## Homo sapiens TLE4, Transducin-like enhancer protein 4

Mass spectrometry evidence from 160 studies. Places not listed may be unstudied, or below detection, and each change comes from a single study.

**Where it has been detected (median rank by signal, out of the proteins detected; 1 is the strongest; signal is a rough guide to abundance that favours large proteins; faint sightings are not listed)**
* iPSC-derived retinal pigment epithelium; rank 1200 of 7600 (1 study)
* MAST109 cells; rank 1500 of 8700 (1 study)
* Mast97 cells; rank 1500 of 8700 (1 study)
* NALM-6 cells; rank 1600 of 8100 (1 study)
* sperm; rank 1000 of 3300 (6 studies, 880 to 2400)
* KCNR cells; rank 1700 of 8700 (1 study)
* lymphoma cell lines; rank 2100 of 9100 (1 study)
* BJ-5ta cells; rank 1800 of 6400 (1 study)
* BT-549 cells; rank 2000 of 7500 (1 study)
* fibroblasts (Homo sapiens with Murine respirovirus); rank 2000 of 7300 (1 study)
* embryonic stem cells; rank 2500 of 9300 (2 studies, 1100 to 3900)
* CHP-212 cells; rank 1200 of 1900 (1 study)
* HEK293T cells; rank 2100 of 6300 (24 studies, middle half 1800 to 3700)
* BE(2)-C cells; rank 2400 of 7400 (1 study)
* SEM cells; rank 2500 of 8100 (1 study)
* HFFF-TERT fibroblasts (Homo sapiens with Human betaherpesvirus 5); rank 2400 of 7000 (2 studies, 2200 to 2600)
* hTERT-BJ-5ta fibroblasts; rank 1400 of 2300 (1 study)
* SH-SY5Y cells; rank 2800 of 8600 (6 studies, 1900 to 6600)
* HaCaT cells (Homo sapiens with Human alphaherpesvirus 1); rank 2400 of 5800 (1 study)
* THP-1 cells; rank 2200 of 4800 (5 studies, 1700 to 2600)
* TIG-3 cells; rank 2600 of 6700 (1 study)
* lentoid bodies; rank 3100 of 8700 (1 study)
* neural stem cells; rank 3100 of 8400 (2 studies, 2200 to 4100)
* K029A cells; rank 2800 of 6600 (1 study)
* embryoid bodies; rank 3300 of 9000 (1 study)
* iPSC-derived cardiomyocytes; rank 3700 of 11000 (1 study)
* fibroblasts; rank 3200 of 7000 (2 studies, 2000 to 4500)
* HFFF-TERT fibroblasts (Homo sapiens with human cytomegalovirus); rank 3000 of 5800 (1 study)
* mesangial cells; rank 3300 of 6800 (1 study)
* A-498 cells; rank 3500 of 7400 (1 study)
* HEK293 cells; rank 3400 of 7200 (9 studies, middle half 2600 to 4000)
* WM239A cells; rank 3500 of 7200 (1 study)
* A549-ACE2 cells; rank 2900 of 5100 (1 study)
* MOLT-4 cells; rank 2900 of 5000 (1 study)
* SK-N-BE(2)-C cells; rank 2800 of 4700 (1 study)
* OVCAR-8 cells; rank 3400 of 6600 (1 study)
* A549-ACE2 cells (Homo sapiens with Severe acute respiratory syndrome coronavirus 2); rank 3000 of 5200 (1 study)
* LX-2 cells; rank 3500 of 7300 (2 studies, 3000 to 4100)
* brain microvascular endothelial cells; rank 3300 of 6300 (2 studies, 3100 to 3500)
* K562 cells; rank 3700 of 7900 (2 studies, 3300 to 4100)
* iPSC-derived midbrain progenitor cells; rank 3500 of 6700 (1 study)
* A2780 cells; rank 3700 of 7600 (2 studies, 2500 to 4900)
* dermal fibroblasts; rank 3300 of 6100 (2 studies, 3300 to 3400)
* 1BR3-hTERT cells; rank 3700 of 7400 (1 study)
* HFFF-TERT fibroblasts; rank 3600 of 6900 (2 studies, 3500 to 3700)
* foreskin fibroblasts; rank 4200 of 9000 (1 study)
* HFFF-TERT fibroblasts (Homo sapiens with Vaccinia virus); rank 3700 of 6900 (2 studies, 3500 to 4000)
* OCI-AML5 cells; rank 3500 of 5900 (1 study)
* fibroblasts (Homo sapiens with human cytomegalovirus); rank 3800 of 6600 (1 study)
* MRC-5 cells (Homo sapiens with Simian adenovirus Y25 with Severe acute respiratory syndrome coronavirus 2); rank 3700 of 5900 (1 study)
* HEK293T cells (Homo sapiens with Severe acute respiratory syndrome coronavirus 2); rank 3500 of 5200 (1 study)
* MRC-5 cells; rank 3700 of 5900 (1 study)
* fibroblasts (Homo sapiens with Human betaherpesvirus 5); rank 4100 of 6900 (1 study)
* Jurkat cells; rank 4200 of 6800 (3 studies, 2200 to 4300)
* A375 cells; rank 4000 of 6200 (5 studies, 2700 to 6200)
* glioma stem cells; rank 4700 of 8500 (2 studies, 4600 to 4900)
* HaCaT cells; rank 4500 of 7700 (2 studies, 2400 to 6700)
* THP-1 macrophages; rank 4400 of 7100 (1 study)
* peripheral blood leukemia cells; rank 4000 of 5800 (1 study)
* T-ALL cells; rank 4500 of 7500 (1 study)
* AML cells; rank 4300 of 6600 (1 study)
* THP-1 macrophages (Homo sapiens with Vaccinia virus); rank 4500 of 7200 (1 study)
* OCI-AML2 cells; rank 4100 of 6100 (1 study)
* NB1 cells; rank 4800 of 8300 (2 studies, 2800 to 6900)
* SK-N-BE(2) cells; rank 4200 of 6000 (1 study)
* iPSC-derived astrocytes (Homo sapiens with JC polyomavirus); rank 4800 of 7600 (1 study)
* ovarian tumor; rank 5300 of 8900 (1 study)
* CD34+ hematopoietic stem/progenitor cells; rank 4600 of 7000 (1 study)
* leukemic stem/progenitor cells; rank 5000 of 7800 (1 study)
* ARPE-19 cells; rank 5200 of 8300 (1 study)
* induced neurons; rank 5200 of 7600 (3 studies, 3500 to 6900)
* iPSC-derived neural cells; rank 5500 of 8300 (1 study)
* D283 Med cells; rank 6000 of 9600 (1 study)
* OCI-Ly1 cells; rank 5500 of 7900 (1 study)
* mobilized peripheral blood CD34+ cells; rank 5800 of 8300 (1 study)
* HT-1080 cells; rank 6100 of 8900 (1 study)
* MDA-MB-468 cells; rank 7100 of 11000 (1 study)

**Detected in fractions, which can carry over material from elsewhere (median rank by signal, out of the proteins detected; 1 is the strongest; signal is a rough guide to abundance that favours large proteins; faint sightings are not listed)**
* HEK293F cells, nucleus; rank 560 of 5100 (1 study)
* fibroblasts, nucleus; rank 1400 of 6600 (1 study)
* fibroblasts, nucleus (Homo sapiens with Murine respirovirus); rank 1600 of 6600 (1 study)

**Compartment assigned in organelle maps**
* nucleus; NCI-H1568 cells, NCI-H2009 cells, Flp-In 293 cells
* nucleosol; MCF7 cells, NCI-H322 cells

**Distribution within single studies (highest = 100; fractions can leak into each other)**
* biliary tract cancer cell lines 100, thyroid cancer cells 87, autonomic ganglia cancer cell lines 76, soft tissue cancer cell lines 71, down to pancreas cancer cell lines 43
* BT-549 cells 100, HCC1187 cells 64, HCC70 cells 55, MCF7 cells 47, down to LCC2 cells 33
* SUM149PT cells 100, MDA-MB-157 cells 86, HCC1419 cells 72, BT-20 cells 56, down to T47D cells 20
* RCH-ACV cells 100, MHH-CALL-3 cells 86, NALL-1 cells 80, NALM-6 cells 77, down to HPB-ALL cells 13
* RCH-ACV cells 100, MHH-CALL-3 cells 92, SUP-B15 cells 77, Kasumi-2 cells 75, down to ALL-SIL cells 8
* HEK293T cells 100, Jurkat cells 37, CAL-33 cells 33, SK-N-AS cells 30
* HEK293T cells 100, RPE1 cells 39, U2OS cells 22, HCT116 cells 17
* fractions of neural stem cells: cytosol 100, whole 97, nucleus 24
* fractions of HEK293T cells: whole 100, microsomes 77, REEP5-positive ER membrane vesicles 57

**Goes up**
* interferon gamma vs untreated — cultured human brain endothelial cells — 2.3x (n=3)
* embryoid bodies vs iPSCs — embryoid bodies differentiated from human hi12 iPSCs vs human hi12 induced pluripotent stem cells — 3.5x (n=3)
* embryoid body differentiation vs undifferentiated stem cells — embryoid bodies differentiated from human HS980 embryonic stem cells vs human HS980 embryonic stem cells — 1.6x (n=3)
* chronic heat stress 39 °C for 1 day vs 37 °C, wild type — human HEK293T cells — 1.7x (n=3)
* chronic heat stress 39 °C for 4 days vs 37 °C, Hsp90α knockout — human HEK293T cells — 1.5x (n=3)
* chronic heat stress 39 °C for 4 days vs 37 °C, Hsp90β knockout — human HEK293T cells — 1.5x (n=3)
* venetoclax-azacitidine resistant subline vs parental — human HL-60 acute myeloid leukemia cells — 2.6x (n=4)
* NCGC-6782 (1 µM, 24 h) vs DMSO — human HT-1080 cells — 3.2x (n=4)
* day 4 vs day 0 of neuronal differentiation — H9 human embryonic stem cells differentiating into induced neurons by NGN2 induction — 1.7x (n=2)
* day 6 vs day 0 of neuronal differentiation — H9 human embryonic stem cells differentiating into induced neurons by NGN2 induction — 2.1x (n=2)
* day 8 vs day 0 of neuronal differentiation — H9 human embryonic stem cells differentiating into induced neurons by NGN2 induction — 1.7x (n=2)
* day 10 vs day 0 of neuronal differentiation — H9 human embryonic stem cells differentiating into induced neurons by NGN2 induction — 1.8x (n=2)
* day 12 vs day 0 of neuronal differentiation — H9 human embryonic stem cells differentiating into induced neurons by NGN2 induction — 2.9x (n=2)
* day 7 of neuronal induction vs undifferentiated iPSCs — human iPSC-derived cells carrying doxycycline-inducible NGN2, cultured feeder-free — 1.6x (n=3)
* day 14 of neuronal induction vs undifferentiated iPSCs — human iPSC-derived cells carrying doxycycline-inducible NGN2, cultured feeder-free — 1.9x (n=3)
* chronic BRAF-inhibitor resistant vs parental, both DMSO-treated — human K029A melanoma cells — 2.3x (n=3)
* 40 nM bis-HTE-dd-cGAMP for 18 h vs untreated — human THP-1 monocytic cells — 1.6x (n=4)

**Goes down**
* vemurafenib (24 h) vs untreated — human A375 melanoma cells — 2.3x (n=3)
* EBV infection (4 days) vs uninfected — primary B cells isolated from human peripheral blood and cultured — 1.9x (n=3)
* EBV infection (7 days) vs uninfected — primary B cells isolated from human peripheral blood and cultured — 2.3x (n=3)
* EBV infection (14 days) vs uninfected — primary B cells isolated from human peripheral blood and cultured — 2.5x (n=3)
* EBV infection (28 days) vs uninfected — primary B cells isolated from human peripheral blood and cultured — 2.3x (n=3)
* 24 h after induction vs uninduced, both DMSO vehicle — chromatin fraction of human BLaER1 cells — 2.5x (n=3)
* 14 days of differentiation (PBS) vs undifferentiated — human neural stem cells differentiated in culture for 14 days vs human neural stem cells in culture — 1.6x (n=3)
* HCMV infection (48 h) vs mock, in wild-type cells — human HFF-1 foreskin fibroblasts — 1.7x (n=4)
* vaccinia virus 18 h vs 18 h mock — human HFFF-TERT fibroblasts — 1.3x (n=3)
* narciclasine (24 h) vs DMSO — human HMC3 microglial cells — 3.4x (n=3)
* Torin2 (24 h) vs DMSO — human HMC3 microglial cells — 4.5x (n=3)
* RSL3 vs vehicle (DMSO) — human HT-1080 fibrosarcoma cells — 1.4x (n=3)
* replicative senescent vs proliferative — NP-40-insoluble fraction of human IMR90 lung fibroblasts — 1.6x (n=4)
* replicative senescent vs proliferative — total lysate of human IMR90 lung fibroblasts — 1.6x (n=4)
* Inflachromene (5 days) vs untreated — proliferative early-passage human IMR90 lung fibroblasts — 2.4x (n=3)
* hydrogen peroxide (2 h, lysed 24 h later) vs untreated — proliferative early-passage human IMR90 lung fibroblasts — 1.6x (n=3)
* erdafitinib-resistant vs parental — human JMSU1 bladder cancer cells — 1.6x (n=3)
* large cell carcinoma vs adenocarcinoma — early-stage non-small cell lung cancer tumours — 1.3x (n=22)
* classical Hodgkin lymphoma cells vs germinal centre B cells — laser-microdissected cells from FFPE lymph node tissue of a patient with composite lymphoma — quantified only in Germinal centre (n=4, technical repeats)
* 5 uM brequinar (24 h) vs DMSO — human PaTu-8988T pancreatic cancer cells — 1.5x (n=3)
* day 18 vs day 0 of neuronal induction, 2D culture — human ReNcell neural stem cells differentiated into neurons — 1.4x (n=2)
* day 8 vs day 0 of neuronal induction, 3D culture — human ReNcell neural stem cells differentiated into neurons — 1.5x (n=2)
* day 18 vs day 0 of neuronal induction, 3D culture — human ReNcell neural stem cells differentiated into neurons — 1.7x (n=2)
* differentiation for 10 days vs undifferentiated, wild type — human SH-SY5Y neuroblastoma cells — 1.6x (n=3)

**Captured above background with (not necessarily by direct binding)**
* anti-CCT3 IP vs mock IgG IP, nuclear fraction — pull-downs from the nuclear fraction of DSP-crosslinked human HEK293-F cells — quantified only in nucleus CCT3 (n=4)
* N-terminal BirA-PAX3-FOXO1 proximity labelling vs BirA alone — streptavidin pull-downs of biotinylated proteins from human HEK293T cells — quantified only in N-BirA PAX3-FOXO1 (n=4)
* C-terminal BirA-PAX3-FOXO1 proximity labelling vs BirA alone — streptavidin pull-downs of biotinylated proteins from human HEK293T cells — quantified only in C-BirA PAX3-FOXO1 (n=4)
* BioID-Myc-EYA4 pull-down vs BioID-Myc alone — streptavidin pull-downs of biotinylated proteins from human HEK293T cells expressing BioID-Myc constructs — 3.2x (n=4)
* TurboID-FOXL1 pull-down vs TurboID alone — streptavidin pull-downs from human 293T cells expressing TurboID — 4.3x (n=3)
* TurboID-FOXN4 pull-down vs TurboID alone — streptavidin pull-downs from human 293T cells expressing TurboID — quantified only in FOXN4 bait (n=3)
* NUDT5-3xFlag pull-down vs untagged control pull-down — anti-FLAG pull-downs from human HEK293T cells — 4.7x (n=3, technical repeats)

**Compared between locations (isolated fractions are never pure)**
* nuclear fraction vs cytoplasmic fraction — Homo sapiens HEK293F cells — 15x higher (n=4)
* microsomes vs cell lysate — human HEK293T cells expressing cleavable epitope-tagged REEP5 — 1.3x lower (n=3)
* nucleus vs whole cell input — human neural stem cells — 2.8x lower (n=4)
* nucleus vs cytosol — human neural stem cells — 3.3x lower (n=4)

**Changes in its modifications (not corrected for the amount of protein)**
* K230 acetylation (Q04727): MS-275 (3 µM, 24 h) vs untreated — human HAP1 cells — 3.2x higher (n=3)
* K230 acetylation (Q04727): HDAC3 knockout with catalytically inactive HDAC3 vs wild type — human HAP1 cells — 2x higher (n=3)
* K237 acetylation (Q04727): MS-275 (3 µM, 24 h) vs untreated — human HAP1 cells — 2x higher (n=3)
* K237 acetylation (Q04727): KANSL2 knockout vs wild type — human JJN3 multiple myeloma cells — 2.1x higher (n=4)
* K281 acetylation (Q04727): MS-275 (3 µM, 24 h) vs untreated — human HAP1 cells — 2.5x higher (n=3)
* K281 acetylation (Q04727): HDAC3 knockout with catalytically inactive HDAC3 vs wild type — human HAP1 cells — 2.3x higher (n=3)
* K89 acetylation (Q04727): MS-275 (3 µM, 24 h) vs untreated — human HAP1 cells — 1.4x higher (n=3)
* K89 acetylation (Q04727): HDAC3 knockout with catalytically inactive HDAC3 vs wild type — human HAP1 cells — 1.5x lower (n=3)
* S206 phosphorylation (Q04727): cisplatin for 24 h vs untreated, V5 control cells — human OVCAR5 ovarian cancer cells — 2.4x higher (n=4)
* S206 phosphorylation (Q04727): cisplatin for 24 h vs untreated, V5-CT45 cells — human OVCAR5 ovarian cancer cells — 3x higher (n=4)
* S206 phosphorylation (Q04727): DYRK1B-SFB overexpression (doxycycline, 36 h) vs DYRK1B control line — human RPE1 epithelial cells — 1.4x higher (n=2)
* S206 and/or S208 phosphorylation (Q04727): monkeypox virus infection (24 h) vs mock — human foreskin fibroblast HFF-1 cells — 2.3x lower (n=5)
* S208 phosphorylation (Q04727): hypoxia and glucose deprivation vs normoxia and glucose-replete — human 5637 bladder cancer cells — 1.9x lower (n=3)
* S208 phosphorylation (Q04727): cisplatin for 24 h vs untreated, V5 control cells — human OVCAR5 ovarian cancer cells — 2x higher (n=4)
* S208 phosphorylation (Q04727): DYRK1A(WT)-SFB overexpression vs parental — human RPE-1 retinal pigment epithelial cells — 1.5x higher (n=4)
* S208 phosphorylation (Q04727): kinase-dead DYRK1A(K188R)-SFB vs wild-type DYRK1A-SFB overexpression — human RPE-1 retinal pigment epithelial cells — 2x lower (n=4)
* S208 phosphorylation (Q04727): 1 day vs 0 min of differentiation — human pluripotent stem cells differentiating into cerebral organoids — 1.6x higher (n=4)
* S208 phosphorylation (Q04727): 4 days vs 0 min of differentiation — human pluripotent stem cells differentiating into cerebral organoids — 2.4x higher (n=4)
* S208 phosphorylation (Q04727): 8 days vs 0 min of differentiation — human pluripotent stem cells differentiating into cerebral organoids — 2x higher (n=4)
* S208 phosphorylation (Q04727): hypoxia and glucose deprivation vs normoxia and glucose-replete — human T24 bladder cancer cells — 1.8x lower (n=3)
* S210 phosphorylation (Q04727): 2 µM rosiglitazone vs solvent control — differentiated human SGBS adipocytes at day 12 — 2.1x lower (n=4)
* S210 phosphorylation (Q04727): differentiated adipocytes (solvent) vs preadipocytes — differentiated human SGBS adipocytes at day 12 vs human SGBS preadipocytes — 3.8x lower (n=4)
* S222 phosphorylation (Q04727): USP7 inhibitor (2 h) vs untreated — human retinal pigment epithelial cells — 1.5x higher (n=3)
* S222 phosphorylation (Q04727): DYRK1B-SFB overexpression (doxycycline, 36 h) vs DYRK1B control line — human RPE1 epithelial cells — 1.5x higher (n=2)
* S222 phosphorylation (Q04727): 1 day vs 0 min of differentiation — human pluripotent stem cells differentiating into cerebral organoids — 1.8x higher (n=4)
* S222 phosphorylation (Q04727): 4 days vs 0 min of differentiation — human pluripotent stem cells differentiating into cerebral organoids — 2.7x higher (n=4)
* S222 phosphorylation (Q04727): 8 days vs 0 min of differentiation — human pluripotent stem cells differentiating into cerebral organoids — 2x higher (n=4)
* S273 phosphorylation (Q04727): 1 day vs 0 min of differentiation — human pluripotent stem cells differentiating into cerebral organoids — 1.6x higher (n=4)
* S273 phosphorylation (Q04727): 4 days vs 0 min of differentiation — human pluripotent stem cells differentiating into cerebral organoids — 1.7x higher (n=4)
* S292 phosphorylation (Q04727): MRTX1257 (72 h) vs DMSO — human NCI-H358 lung cancer cells — 1.6x higher (n=4)
* S292 phosphorylation (Q04727): activation for 18 h vs unstimulated — human Jurkat T cells — 1.8x higher (n=3)
* S292 phosphorylation (Q04727): DYRK1B-SFB overexpression (doxycycline, 36 h) vs DYRK1B control line — human RPE1 epithelial cells — 1.4x higher (n=2)
* S292 phosphorylation (Q04727): kinase-dead DYRK1A(K188R)-SFB vs wild-type DYRK1A-SFB overexpression — human RPE-1 retinal pigment epithelial cells — 1.6x lower (n=4)
* S292 phosphorylation (Q04727): 1 day vs 0 min of differentiation — human pluripotent stem cells differentiating into cerebral organoids — 1.4x higher (n=4)
* S292 phosphorylation (Q04727): 4 days vs 0 min of differentiation — human pluripotent stem cells differentiating into cerebral organoids — 2.2x higher (n=4)
* S292 phosphorylation (Q04727): 8 days vs 0 min of differentiation — human pluripotent stem cells differentiating into cerebral organoids — 1.5x higher (n=4)
* S321 phosphorylation (Q04727): 1 day vs 0 min of differentiation — human pluripotent stem cells differentiating into cerebral organoids — 2x higher (n=4)
* S321 phosphorylation (Q04727): 4 days vs 0 min of differentiation — human pluripotent stem cells differentiating into cerebral organoids — 5x higher (n=4)
* S321 phosphorylation (Q04727): 8 days vs 0 min of differentiation — human pluripotent stem cells differentiating into cerebral organoids — 5.6x higher (n=4)
* T334 phosphorylation (Q04727): 10% serum (10 min) vs untreated — human cardiac myocytes (HCM) in culture — 12x lower (n=4)
* T334 phosphorylation (Q04727): 1 day vs 0 min of differentiation — human pluripotent stem cells differentiating into cerebral organoids — 1.8x higher (n=4)
* T334 phosphorylation (Q04727): 4 days vs 0 min of differentiation — human pluripotent stem cells differentiating into cerebral organoids — 1.6x higher (n=4)
* T334 phosphorylation (Q04727): 8 days vs 0 min of differentiation — human pluripotent stem cells differentiating into cerebral organoids — 2x higher (n=4)